Title: Proteome of unstressed budding yeast expressing V5-tagged Pdr3 (1 to 495 of 3967)

Whole-cell lysates were taken from W303 Saccharomyces cerevisiae carrying V5-tagged Pdr3, a zinc-cluster transcription factor that drives multidrug-resistance and mitochondrial stress response genes. These cells carry an empty galactose-inducible vector and grew in galactose, so they serve as the unstressed reference for a mitochondrial protein import stress experiment.

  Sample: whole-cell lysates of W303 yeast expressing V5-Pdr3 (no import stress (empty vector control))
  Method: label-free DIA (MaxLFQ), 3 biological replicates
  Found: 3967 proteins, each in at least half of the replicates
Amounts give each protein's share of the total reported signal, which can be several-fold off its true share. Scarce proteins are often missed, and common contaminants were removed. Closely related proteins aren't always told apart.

1. TDH1 — 29000 ppm
2. ENO1 — 18000 ppm
3. TEF1 — 17000 ppm
4. TDH3 — 17000 ppm
5. ADH1 — 11000 ppm
6. SSA3 — 10000 ppm
7. FBA1 — 10000 ppm
8. ENO2 — 9700 ppm
9. RPS15 — 9400 ppm
10. HYP2 — 8200 ppm
11. ALD4 — 7800 ppm
12. CDC19 — 7600 ppm
13. PDC1 — 6400 ppm
14. HSP12 — 6300 ppm
15. HSC82 — 6300 ppm
16. RPS0B — 6200 ppm
17. PGK1 — 6100 ppm
18. SSA1 — 5800 ppm
19. TPI1 — 5300 ppm
20. EFT1 — 5300 ppm
21. GPM1 — 5200 ppm
22. SSB1 — 5100 ppm
23. RPS11A/RPS11B — 5100 ppm
24. RPL7A — 5100 ppm
25. RPL2A/RPL2B — 5000 ppm
26. RPL15A — 4900 ppm
27. RPL11A/RPL11B — 4900 ppm
28. GAL1 — 4900 ppm
29. RPL5 — 4900 ppm
30. RPS28B/RPS28A — 4900 ppm
31. RPS21A/RPS21B — 4800 ppm
32. ACT1 — 4700 ppm
33. RPL9A — 4700 ppm
34. RPS2 — 4700 ppm
35. SSA4 — 4700 ppm
36. POR1 — 4700 ppm
37. PET9 — 4700 ppm
38. ILV5 — 4600 ppm
39. RPS18A/RPS18B — 4600 ppm
40. RPL13B/RPL13A — 4500 ppm
41. RPL6B — 4500 ppm
42. SAH1 — 4500 ppm
43. RPS4A/RPS4B — 4400 ppm
44. RPP0 — 4400 ppm
45. RPS6A/RPS6B — 4400 ppm
46. RPL3 — 4300 ppm
47. TMA19 — 4300 ppm
48. RPS25B/RPS25A — 4300 ppm
49. RPS8A/RPS8B — 4200 ppm
50. RPL27A — 4200 ppm
51. RPS27A/RPS27B — 4200 ppm
52. RPL8B — 4100 ppm
53. RPL26B — 4100 ppm
54. TSA1 — 4000 ppm
55. RPS12 — 4000 ppm
56. RPS20 — 4000 ppm
57. RPS31 — 4000 ppm
58. RPS1B — 4000 ppm
59. RPS9A — 4000 ppm
60. RPS16A/RPS16B — 3900 ppm
61. RPL19A/RPL19B — 3900 ppm
62. RPL10 — 3900 ppm
63. RPL16B — 3900 ppm
64. RPL18A/RPL18B — 3800 ppm
65. RPL21B — 3800 ppm
66. GAL10 — 3800 ppm
67. RPL34B/RPL34A — 3800 ppm
68. ASC1 — 3800 ppm
69. ZEO1 — 3800 ppm
70. RPP2B — 3700 ppm
71. RPS14B — 3600 ppm
72. RPL12A/RPL12B — 3500 ppm
73. RPL17A — 3500 ppm
74. RPL20A/RPL20B — 3500 ppm
75. ADO1 — 3400 ppm
76. RPL4A — 3400 ppm
77. RPL1A/RPL1B — 3400 ppm
78. RPS3 — 3400 ppm
79. RPS19A/RPS19B — 3300 ppm
80. CPR1 — 3300 ppm
81. ADH2 — 3200 ppm
82. RPS10A — 3200 ppm
83. RPS17A/RPS17B — 3200 ppm
84. RPP2A — 3100 ppm
85. CCT5 — 3100 ppm
86. ATP2 — 3100 ppm
87. CYC1 — 3100 ppm
88. HXK1 — 3000 ppm
89. RPL14B — 3000 ppm
90. HSP26 — 3000 ppm
91. EFB1 — 2900 ppm
92. RPL36B — 2900 ppm
93. TIF1 — 2900 ppm
94. RPS22A — 2900 ppm
95. RPL31A — 2800 ppm
96. RPL32 — 2800 ppm
97. RPS7B — 2800 ppm
98. KAR2 — 2700 ppm
99. RPS29B — 2700 ppm
100. SSC1 — 2700 ppm
101. RPL25 — 2600 ppm
102. RPS24A/RPS24B — 2600 ppm
103. GND1 — 2600 ppm
104. RPL33A — 2600 ppm
105. RPL28 — 2600 ppm
106. RPL23A/RPL23B — 2500 ppm
107. ATP1 — 2500 ppm
108. SAM2 — 2500 ppm
109. BMH1 — 2500 ppm
110. ACO1 — 2400 ppm
111. RPL30 — 2400 ppm
112. HSP60 — 2400 ppm
113. MET6 — 2400 ppm
114. RPL24A — 2300 ppm
115. HXK2 — 2300 ppm
116. RPS26A — 2300 ppm
117. RPS23A/RPS23B — 2300 ppm
118. RPS5 — 2300 ppm
119. SSE1 — 2200 ppm
120. RPS9B — 2200 ppm
121. CIT1 — 2200 ppm
122. TDH2 — 2100 ppm
123. TRX2 — 2100 ppm
124. HTB2 — 2100 ppm
125. STM1 — 2000 ppm
126. SSA2 — 2000 ppm
127. FPR1 — 2000 ppm
128. RPL35A/RPL35B — 2000 ppm
129. RPS7A — 1900 ppm
130. VPS74 — 1900 ppm
131. TIF6 — 1900 ppm
132. GDH1 — 1900 ppm
133. FAS2 — 1900 ppm
134. PGI1 — 1800 ppm
135. TAL1 — 1800 ppm
136. EGD2 — 1800 ppm
137. RPL22A — 1800 ppm
138. ARF1 — 1800 ppm
139. PMA1 — 1800 ppm
140. RPS13 — 1800 ppm
141. TKL1 — 1700 ppm
142. GSP1/GSP2 — 1700 ppm
143. EGD1 — 1700 ppm
144. PSA1 — 1700 ppm
145. FAS1 — 1700 ppm
146. SEC53 — 1700 ppm
147. IDH1 — 1600 ppm
148. IPP1 — 1600 ppm
149. URA2 — 1600 ppm
150. HHF1 — 1600 ppm
151. RPL38 — 1600 ppm
152. RPL37A — 1500 ppm
153. TY1B-LR2 — 1500 ppm
154. RPL42A/RPL42B — 1500 ppm
155. YHB1 — 1400 ppm
156. HTA1/HTA2 — 1400 ppm
157. ECM33 — 1400 ppm
158. ACC1 — 1400 ppm
159. RPL6A — 1300 ppm
160. AHP1 — 1300 ppm
161. GAL7 — 1300 ppm
162. MDH1 — 1300 ppm
163. APE4 — 1300 ppm
164. ARO8 — 1200 ppm
165. FRS2 — 1200 ppm
166. RPL24B — 1200 ppm
167. RPL16A — 1200 ppm
168. HSP10 — 1200 ppm
169. CYT1 — 1200 ppm
170. ALD6 — 1200 ppm
171. RPN6 — 1200 ppm
172. RPL43A/RPL43B — 1200 ppm
173. RIB4 — 1200 ppm
174. FUM1 — 1200 ppm
175. PBI2 — 1200 ppm
176. IDH2 — 1100 ppm
177. LEU1 — 1100 ppm
178. MIR1 — 1100 ppm
179. ADK1 — 1100 ppm
180. TEF4 — 1100 ppm
181. COR1 — 1100 ppm
182. MBF1 — 1100 ppm
183. HHT1 — 1100 ppm
184. FDH1 — 1100 ppm
185. ERG20 — 1100 ppm
186. COX4 — 1000 ppm
187. IDP2 — 1000 ppm
188. QCR2 — 1000 ppm
189. ACS1 — 1000 ppm
190. RRP5 — 1000 ppm
191. PDA1 — 990 ppm
192. PIL1 — 980 ppm
193. STI1 — 980 ppm
194. NTF2 — 980 ppm
195. RTN1 — 950 ppm
196. VAR1 — 950 ppm
197. UGP1 — 950 ppm
198. NPL3 — 940 ppm
199. ARA1 — 930 ppm
200. CHO2 — 930 ppm
201. ERG13 — 930 ppm
202. TUF1 — 920 ppm
203. HOM2 — 920 ppm
204. LPD1 — 910 ppm
205. GLK1 — 910 ppm
206. LEU4 — 910 ppm
207. ARG4 — 900 ppm
208. VMA2 — 900 ppm
209. TIF3 — 900 ppm
210. URA1 — 890 ppm
211. GPP1 — 880 ppm
212. RPL39 — 880 ppm
213. LSP1 — 880 ppm
214. PDI1 — 880 ppm
215. CMD1 — 880 ppm
216. ATP3 — 870 ppm
217. BMH2 — 870 ppm
218. RPL8A — 870 ppm
219. RPS1A — 860 ppm
220. NDE1 — 850 ppm
221. PYC2 — 850 ppm
222. ARO4 — 850 ppm
223. ILV3 — 840 ppm
224. INO1 — 840 ppm
225. SUA5 — 830 ppm
226. THR4 — 810 ppm
227. GLT1 — 810 ppm
228. ACS2 — 810 ppm
229. HOM6 — 810 ppm
230. ADH4 — 810 ppm
231. YEF3 — 800 ppm
232. VMA1 — 790 ppm
233. OLA1 — 780 ppm
234. ARG1 — 780 ppm
235. GPD1 — 760 ppm
236. BAT2 — 760 ppm
237. PAB1 — 750 ppm
238. HSP150 — 750 ppm
239. HSP82 — 750 ppm
240. TRX1 — 740 ppm
241. CDC48 — 740 ppm
242. WTM1 — 730 ppm
243. ATP4 — 730 ppm
244. GCY1 — 730 ppm
245. BAT1 — 720 ppm
246. PST2 — 720 ppm
247. ACP1 — 720 ppm
248. PFK1 — 720 ppm
249. GLN1 — 710 ppm
250. PGM2 — 710 ppm
251. HSP104 — 700 ppm
252. YNK1 — 700 ppm
253. ERG6 — 690 ppm
254. ATP17 — 690 ppm
255. CYS4 — 690 ppm
256. GRX2 — 690 ppm
257. PFK2 — 690 ppm
258. ATP5 — 690 ppm
259. IMD4 — 680 ppm
260. HXT6 — 680 ppm
261. CYS3 — 670 ppm
262. ERG10 — 670 ppm
263. MET17 — 670 ppm
264. FUR1 — 670 ppm
265. PDB1 — 670 ppm
266. KES1 — 660 ppm
267. GUA1 — 660 ppm
268. ZPS1 — 650 ppm
269. ATP7 — 650 ppm
270. TYS1 — 650 ppm
271. MCR1 — 650 ppm
272. RPL26A — 650 ppm
273. HRP1 — 640 ppm
274. RNR2 — 640 ppm
275. SAC6 — 630 ppm
276. COX6 — 630 ppm
277. YCP4 — 630 ppm
278. HTZ1 — 630 ppm
279. DBP5 — 630 ppm
280. DED1 — 620 ppm
281. SBP1 — 610 ppm
282. LSC2 — 610 ppm
283. QCR10 — 610 ppm
284. MDJ1 — 600 ppm
285. MRH1 — 600 ppm
286. LSC1 — 590 ppm
287. SES1 — 590 ppm
288. ARO3 — 580 ppm
289. QCR7 — 580 ppm
290. APE3 — 580 ppm
291. GRS1 — 570 ppm
292. GAL2 — 570 ppm
293. CDC33 — 570 ppm
294. RPS29A — 570 ppm
295. RPL37B — 560 ppm
296. SDH1 — 560 ppm
297. CPA2 — 560 ppm
298. TPM1 — 560 ppm
299. GUS1 — 550 ppm
300. ALT1 — 550 ppm
301. FAA1 — 550 ppm
302. DPM1 — 550 ppm
303. SSS1 — 550 ppm
304. ILV2 — 540 ppm
305. ABF2 — 540 ppm
306. RPL36A — 540 ppm
307. ILV6 — 530 ppm
308. CAM1 — 530 ppm
309. GUK1 — 530 ppm
310. RNR4 — 530 ppm
311. PAA1 — 530 ppm
312. SIS1 — 520 ppm
313. CDC12 — 520 ppm
314. CPR3 — 520 ppm
315. ADH3 — 510 ppm
316. LYS9 — 510 ppm
317. AAT2 — 510 ppm
318. ZWF1 — 500 ppm
319. VMA4 — 500 ppm
320. PRO3 — 500 ppm
321. NDI1 — 500 ppm
322. SGT2 — 500 ppm
323. IMD3 — 500 ppm
324. GUT2 — 490 ppm
325. PDX3 — 490 ppm
326. GVP36 — 490 ppm
327. SDH2 — 480 ppm
328. ICL1 — 480 ppm
329. PNC1 — 480 ppm
330. SAM1 — 470 ppm
331. PYP1 — 470 ppm
332. TIM17 — 470 ppm
333. YOP1 — 470 ppm
334. ACB1 — 470 ppm
335. CDC60 — 470 ppm
336. LAT1 — 460 ppm
337. KGD2 — 460 ppm
338. PEP4 — 460 ppm
339. LAP3 — 460 ppm
340. INH1 — 440 ppm
341. KIC1 — 440 ppm
342. CYB2 — 440 ppm
343. ASN2 — 430 ppm
344. PET123 — 430 ppm
345. YRA1 — 430 ppm
346. KGD1 — 430 ppm
347. SHM2 — 430 ppm
348. SEC13 — 420 ppm
349. RPL33B — 420 ppm
350. SEC4 — 420 ppm
351. COX5A — 420 ppm
352. SPE3 — 420 ppm
353. CPR6 — 420 ppm
354. YPT1 — 420 ppm
355. IDP1 — 420 ppm
356. YDJ1 — 420 ppm
357. MMF1 — 410 ppm
358. TMA17 — 410 ppm
359. RRP4 — 410 ppm
360. YMR226C — 410 ppm
361. APA1 — 410 ppm
362. PMI40 — 410 ppm
363. SMT3 — 410 ppm
364. YHM2 — 400 ppm
365. HTS1 — 400 ppm
366. SUB2 — 400 ppm
367. RTC3 — 400 ppm
368. RHO1 — 400 ppm
369. HSP78 — 390 ppm
370. MAM33 — 390 ppm
371. GAS1 — 390 ppm
372. OM45 — 390 ppm
373. TRP5 — 390 ppm
374. ASN1 — 390 ppm
375. IDI1 — 390 ppm
376. TPS1 — 390 ppm
377. YDL124W — 390 ppm
378. ERG9 — 390 ppm
379. MSH2 — 390 ppm
380. RDL1 — 380 ppm
381. GAL3 — 380 ppm
382. RPS30A/RPS30B — 380 ppm
383. GLY1 — 380 ppm
384. ENP1 — 380 ppm
385. PUB1 — 380 ppm
386. URA5 — 380 ppm
387. YRB1 — 380 ppm
388. URA3 — 370 ppm
389. PYC1 — 370 ppm
390. RVB1 — 370 ppm
391. AIM21 — 370 ppm
392. SCP160 — 360 ppm
393. DCP2 — 360 ppm
394. QCR9 — 360 ppm
395. SOD1 — 360 ppm
396. TIM44 — 360 ppm
397. YGP1 — 350 ppm
398. PRX1 — 350 ppm
399. TIF35 — 350 ppm
400. CTA1 — 350 ppm
401. GRX1 — 350 ppm
402. SOD2 — 350 ppm
403. MIC10 — 350 ppm
404. YDR341C — 350 ppm
405. SAR1 — 350 ppm
406. CAP1 — 350 ppm
407. ALA1 — 350 ppm
408. NSP1 — 350 ppm
409. FRS1 — 340 ppm
410. RPT6 — 340 ppm
411. YIP3 — 340 ppm
412. SKP1 — 340 ppm
413. GDH2 — 340 ppm
414. ATP20 — 340 ppm
415. EHT1 — 340 ppm
416. LIA1 — 340 ppm
417. PMT2 — 340 ppm
418. ETR1 — 340 ppm
419. SER3 — 340 ppm
420. YHR020W — 340 ppm
421. TRR1 — 330 ppm
422. ACH1 — 330 ppm
423. CIS3 — 330 ppm
424. DUG1 — 330 ppm
425. PRB1 — 330 ppm
426. MDH2 — 330 ppm
427. NAP1 — 320 ppm
428. PHO88 — 320 ppm
429. SHM1 — 320 ppm
430. EFM5 — 320 ppm
431. DED81 — 320 ppm
432. NRD1 — 320 ppm
433. YJU3 — 320 ppm
434. THS1 — 320 ppm
435. TOM70 — 320 ppm
436. TOM22 — 320 ppm
437. BCY1 — 320 ppm
438. DPS1 — 320 ppm
439. COX13 — 320 ppm
440. MIS1 — 320 ppm
441. CAF20 — 320 ppm
442. ARO2 — 320 ppm
443. LYS21 — 310 ppm
444. SSZ1 — 310 ppm
445. NOC2 — 310 ppm
446. PRT1 — 310 ppm
447. LYS1 — 310 ppm
448. ABP1 — 310 ppm
449. TRM732 — 310 ppm
450. RIM1 — 310 ppm
451. BFR1 — 310 ppm
452. GLC7 — 310 ppm
453. RPL4B — 310 ppm
454. SBA1 — 310 ppm
455. PET10 — 310 ppm
456. LYS12 — 310 ppm
457. RNR1 — 310 ppm
458. THR1 — 310 ppm
459. VMA13 — 310 ppm
460. GRE3 — 300 ppm
461. LYS2 — 300 ppm
462. VMA10 — 300 ppm
463. ARO1 — 300 ppm
464. VID27 — 300 ppm
465. SEC23 — 300 ppm
466. MGR3 — 300 ppm
467. BIO2 — 300 ppm
468. HOM3 — 300 ppm
469. ILS1 — 300 ppm
470. YPL225W — 300 ppm
471. AHA1 — 300 ppm
472. NUP145 — 300 ppm
473. RPB8 — 290 ppm
474. PRO2 — 290 ppm
475. POL30 — 290 ppm
476. YBR056W — 290 ppm
477. RPG1 — 290 ppm
478. SUI2 — 290 ppm
479. SEC24 — 290 ppm
480. CDC42 — 290 ppm
481. COF1 — 290 ppm
482. VMA5 — 290 ppm
483. MRP8 — 290 ppm
484. ITR1 — 290 ppm
485. KAP123 — 290 ppm
486. CDC37 — 290 ppm
487. ZUO1 — 290 ppm
488. HYR1 — 280 ppm
489. NCE102 — 280 ppm
490. GET3 — 280 ppm
491. NHP6A — 280 ppm
492. RPT1 — 280 ppm
493. RNA1 — 280 ppm
494. ARG3 — 280 ppm
495. SEC14 — 280 ppm

Glycolytic enzymes (TDH1, TDH3, ENO1, FBA1), translation elongation factor TEF1 and many ribosomal proteins fill the top, as expected for fermenting yeast. Galactokinase GAL1 ranks high because the cultures were grown on galactose to induce the GAL promoter.